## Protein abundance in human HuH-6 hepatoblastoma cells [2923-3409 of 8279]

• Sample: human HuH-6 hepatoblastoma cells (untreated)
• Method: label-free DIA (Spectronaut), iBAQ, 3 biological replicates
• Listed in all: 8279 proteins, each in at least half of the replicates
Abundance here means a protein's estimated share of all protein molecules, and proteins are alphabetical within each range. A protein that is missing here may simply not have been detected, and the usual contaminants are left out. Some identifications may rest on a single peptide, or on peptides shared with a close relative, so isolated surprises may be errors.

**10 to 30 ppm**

• AAGAB
• AAK1
• AAMDC
• AASS
• AATF
• ABCD1
• ACAD11
• ACBD6
• ACOT8
• ACSL5
• AFDN
• AFG2B
• AGFG2
• AHCTF1
• AK5
• AKAP1
• AKAP8
• ALDH5A1
• ALG2
• ALG5
• ALKBH5
• AMACR
• AMPD2
• AP1M2
• AP2A2
• APLP2
• AQR
• ARAP1
• ARG2
• ARHGAP17
• ARHGEF1
• ARID1A
• ARK2N
• ARRB1
• ASCC2
• ASGR1
• ASGR2
• ASPSCR1
• ATG4B
• ATG5
• ATP6V0C
• ATP6V1F
• ATP6V1H
• ATPAF1
• ATXN2
• B3GAT3
• BACC1
• BCAT1
• BCKDHA
• BET1L
• BMS1
• BRD4
• BROX
• C1orf52
• C2orf72
• CASP7
• CBR4
• CC2D1A
• CC2D1B
• CCDC43
• CCDC9
• CCDC93
• CCN1
• CCNB2
• CD59
• CD9
• CDK5
• CDK9
• CELF2
• CENPV
• CES2
• CHCHD1
• CHKA
• CHMP3
• CHMP4C
• CHMP6
• CIAO2A
• CIAO2B
• CLASP1
• CLIP1
• CLK1
• CLP1
• CMC2
• CMTR1
• CNOT2
• CNOT9
• COIL
• COMMD2
• CORO2A
• CPD
• CPNE8
• CPSF2
• CPSF3
• CPSF4
• CRELD1
• CRYZL1
• CTH
• CTR9
• CTSV
• CUL4A
• CUTA
• CWF19L1
• CYP4X1
• CYRIA
• DAPK3
• DBT
• DCK
• DCP1A
• DCTN5
• DCTN6
• DCUN1D1
• DDX20
• DDX41
• DDX51
• DDX59
• DECR2
• DENND10
• DERA
• DHODH
• DHRS7B
• DHX16
• DHX36
• DHX8
• DIS3L2
• DMAP1
• DNAJB12
• DNAJB6
• DNAJC21
• DPH5
• DUS3L
• DYNC1I1
• ECI2
• ECT2
• EED
• EEF1AKMT4
• EIF4G3
• ELOF1
• ELOVL5
• EMC8
• ENO3
• EPB41
• EPHX2
• EPS8L1
• ERAP1
• ERG28
• ERGIC3
• ERVH48-1
• ESPN
• EXOG
• EXOSC9
• FAM133B
• FAM32A
• FARP1
• FBLN1
• FERMT1
• FMO1
• FNBP1
• FNDC3B
• FOXK1
• FOXRED1
• FRG1
• FTO
• FUCA1
• FUCA2
• GATA6
• GATAD2B
• GBE1
• GEMIN7
• GGA2
• GGCX
• GINS1
• GINS3
• GLIPR2
• GLRX5
• GLTP
• GLUL
• GNAQ
• GNG5
• GNL3L
• GOLGA3
• GOLGB1
• GSK3B
• GTF3C2
• GTPBP10
• HEATR1
• HEMK2
• HIF1AN
• HIKESHI
• HLA-A
• HMCES
• HMG20A
• HNF1A
• HNRNPLL
• HOOK3
• HPD
• HPF1
• HSPB8
• HTRA2
• IBA57
• IFT81
• IGF2R
• IGFBP7
• IL18
• INF2
• INIP
• IREB2
• IRF3
• ITGAV
• ITPKA
• ITSN2
• KDM8
• KIF22
• KIFC1
• KIN
• KLC2
• KNSTRN
• LAMA1
• LCLAT1
• LGALSL
• LIMS1
• LLGL1
• LLGL2
• LPCAT1
• LRP1
• LRSAM1
• LSM1
• LSM14A
• LSM5
• MACF1
• MACROD1
• MAD1L1
• MAFF
• MAGOH
• MAN1B1
• MAPK3
• MAPKAPK2
• MAPRE2
• MARK2
• MBOAT7
• MCAT
• MCCC1
• MCRIP1
• MED17
• MED18
• METTL14
• METTL3
• MICOS10
• MINPP1
• MMAB
• MOB2
• MRGBP
• MRI1
• MRM3
• MRPL52
• MRPS30
• MSMO1
• MSTO1
• MYD88
• MYEF2
• MYO1A
• MYO1E
• MZT2B
• NAA25
• NACC1
• NAGA
• NBN
• NCAPG
• NCKAP1
• NDRG2
• NDUFA7
• NDUFB11
• NDUFB7
• NDUFS7
• NEDD4L
• NEK7
• NELFCD
• NFATC2IP
• NFU1
• NFYC
• NHLRC2
• NIPSNAP2
• NMD3
• NME7
• NOL10
• NOL11
• NPTN
• NR2C2AP
• NRF1
• NT5DC2
• NUDT19
• NUP85
• OSBPL10
• OSBPL3
• OTUD6B
• P3H4
• PAAF1
• PAK1IP1
• PAK4
• PANK4
• PAPOLA
• PARN
• PAXBP1
• PCCB
• PDF
• PDS5A
• PELO
• PIGK
• PIGS
• PIGT
• PIK3C2A
• PISD
• PKP4
• PLA2G4A
• PLCG1
• PLD1
• PLEKHA5
• PLLP
• PLOD2
• POLA2
• POLR1A
• POLR2F
• POP4
• POTEF
• POU2F1
• PPAN
• PPIL4
• PPM1A
• PPP1R11
• PPP1R13L
• PPP4R2
• PPP5C
• PPWD1
• PRC1
• PRIM1
• PRIM2
• PRKCI
• PRMT3
• PROSER2
• PRPF38B
• PRPS1
• PRSS23
• PRSS8
• PSMD10
• PSTPIP2
• PTER
• PYCR3
• Q8IZM0, Putative CNGA1-overlapping antisense gene protein
• QRICH1
• QSOX2
• RAB23
• RAB31
• RAB3GAP1
• RAB3GAP2
• RAB41
• RAB5B
• RABEPK
• RAC2
• RAI14
• RANBP2
• RAP1GDS1
• RAP2B
• RASSF2
• RAVER1
• RBFOX2
• RBIS
• RBM19
• RBM27
• RBM7
• RDH13
• RETREG3
• REXO4
• RIMOC1
• RING1
• RMDN3
• RNASEH2B
• RNF20
• RO60
• ROCK2
• RPE
• RPF1
• RPUSD3
• RRAGB
• RRAGC
• RRM2B
• RSRC2
• RTF1
• RTF2
• RWDD4
• SCAF8
• SCAMP4
• SCARB2
• SCYL2
• SEC62
• SEH1L
• SERF2
• SETD3
• SF3B5
• SLC25A15
• SLC25A18
• SLC25A20
• SLC30A7
• SLTM
• SMAP2
• SMARCA1
• SMARCA4
• SMCHD1
• SMPD4
• SNX27
• SNX4
• SORBS3
• SPAG9
• SPATA20
• SPIN1
• SPIRE1
• SPNS1
• SPRYD4
• SRBD1
• SRPK1
• STAMBP
• STRN
• STRN3
• STX17
• STX8
• STXBP6
• SUGP1
• SUPV3L1
• SURF6
• SYNJ2
• TAF9
• TBCE
• TBL1XR1
• TBL3
• TCEAL4
• TFCP2
• THOC7
• TIMM10
• TIMM21
• TMEM115
• TMEM120A
• TMEM160
• TMEM165
• TMEM30A
• TMEM50A
• TMEM65
• TMX3
• TNKS1BP1
• TOP2B
• TPCN1
• TPMT
• TRAPPC2L
• TRIM21
• TRIP4
• TSPAN31
• TTC27
• TTC38
• TTPAL
• TUBA4A
• TUBGCP2
• TXNDC11
• UAP1
• UBA6
• UBE2O
• UBR4
• UQCRH
• URB2
• USP48
• USP8
• UTP25
• UXS1
• VPS45
• WBP2
• WDR33
• WDR46
• WDR73
• WDR75
• WIPF2
• XAB2
• YIF1A
• YIPF4
• YIPF5
• YJU2
• YY1
• ZC3H11A
• ZCCHC3
• ZCCHC8
• ZNF512
• ZNF638